== Trifunctional enzyme subunit beta mitochondrial (Hadhb) in Mesocricetus auratus [A0A1U7QUW5] ==

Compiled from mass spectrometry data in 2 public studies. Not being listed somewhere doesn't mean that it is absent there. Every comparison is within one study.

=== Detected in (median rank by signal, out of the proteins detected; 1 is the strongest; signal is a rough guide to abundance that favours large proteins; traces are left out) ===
BHK-21 cells [#290 of 7000 (1 study)]
inferior colliculus [#340 of 5000 (1 study)]

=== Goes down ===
hamster BHK-21 fibroblast cells; 4 °C cold exposure vs 37 °C: 1.5× (n=4)